Title: ENSRNOG00000063289 (ADP/ATP translocase) in Rattus norvegicus

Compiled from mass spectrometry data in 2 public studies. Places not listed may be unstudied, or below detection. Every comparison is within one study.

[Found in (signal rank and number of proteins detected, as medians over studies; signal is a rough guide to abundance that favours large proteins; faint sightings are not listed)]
cerebellum molecular layer | rank 1900 of 5100 (1 study)
cerebellar white matter | rank 2300 of 4900 (1 study)
NR8383 cells | rank 2800 of 6000 (1 study)

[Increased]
iE-DAP with CDX vs iE-DAP alone [rat alveolar macrophage NR8383 cells]: 1.6-fold (n=4)